Homo sapiens KCNN3 Small conductance calcium-activated potassium channel protein 3

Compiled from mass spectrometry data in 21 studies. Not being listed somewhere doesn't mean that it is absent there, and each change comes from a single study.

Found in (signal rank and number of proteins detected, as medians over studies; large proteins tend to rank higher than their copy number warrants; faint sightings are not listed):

D283 Med cells [rank 2800 of 9600 (1 study)]
diffuse intrinsic pontine glioma cells [rank 2200 of 3300 (1 study)]
iPSC-derived astrocytes [rank 2800 of 5200 (1 study)]
brain [rank 3000 of 5100 (3 studies, 2900 to 3000)]
high-grade glioma [rank 3000 of 4600 (1 study)]
perirhinal cortex [rank 3200 of 4900 (1 study)]
white matter [rank 3800 of 6900 (1 study)]
NCI-H929 cells [rank 4400 of 8500 (1 study)]
prefrontal cortex [rank 5100 of 8500 (1 study)]
iPSC-derived neural cells [rank 5400 of 8300 (1 study)]
JJN-3 cells [rank 5900 of 8400 (1 study)]

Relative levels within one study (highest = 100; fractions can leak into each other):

COG-LL-402h cells 100, MN-60 cells 85, P30-OHKUBO cells 14, ALL-SIL cells 13, down to PF-382 cells 5

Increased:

human hiPSC-derived Ngn2-induced neurons vs human hiPSCs; Ngn2-induced neurons (18 days) vs hiPSCs: quantified only in iN neurons (n=2)
H9 human embryonic stem cells differentiating into induced neurons by NGN2 induction; day 1 vs day 0 of neuronal differentiation: 6.4x (n=2)
H9 human embryonic stem cells differentiating into induced neurons by NGN2 induction; day 2 vs day 0 of neuronal differentiation: 7.5x (n=2)
H9 human embryonic stem cells differentiating into induced neurons by NGN2 induction; day 4 vs day 0 of neuronal differentiation: 4.5x (n=2)
H9 human embryonic stem cells differentiating into induced neurons by NGN2 induction; day 6 vs day 0 of neuronal differentiation: 3.3x (n=2); this study has 3 more such comparisons
primary human myotubes differentiated in culture from skeletal muscle myoblasts in serum-free medium; IGF1 supplementation vs none, day 3 of differentiation: 2.2x (n=4)
primary human myotubes differentiated in culture from skeletal muscle myoblasts in serum-free medium; IGF1 supplementation vs none, day 9 of differentiation: 1.9x (n=4)
primary human myotubes differentiated in culture from skeletal muscle myoblasts in serum-free medium; day 10 vs day 1 of differentiation, with IGF1: 2.4x (n=4)
human ReNcell neural stem cells differentiated into neurons; day 3 vs day 0 of neuronal induction, 2D culture: 8.5x (n=2)
human ReNcell neural stem cells differentiated into neurons; day 8 vs day 0 of neuronal induction, 2D culture: 12x (n=2)
human ReNcell neural stem cells differentiated into neurons; day 18 vs day 0 of neuronal induction, 2D culture: 10x (n=2)
human ReNcell neural stem cells differentiated into neurons; day 3 vs day 0 of neuronal induction, 3D culture: 7.8x (n=2); this study has 2 more such comparisons
laser-microdissected grey matter of temporal cortex from human post-mortem brain; semantic dementia vs non-demented controls: 2.1x (n=22)

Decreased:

human pluripotent stem cells differentiating into cerebral organoids; 8 days vs 0 min of differentiation: 1.5x (n=4)

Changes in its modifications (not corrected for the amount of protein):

K654 ubiquitylation (GlyGly on lysine) (Q9UGI6): left atrial appendage tissue of patients undergoing cardiac valve surgery; atrial fibrillation vs sinus rhythm: 2.9x higher (n=3)
S128 phosphorylation (Q9UGI6): human ML-1 cells; 10% serum (10 min) vs untreated: 2.8x lower (n=4)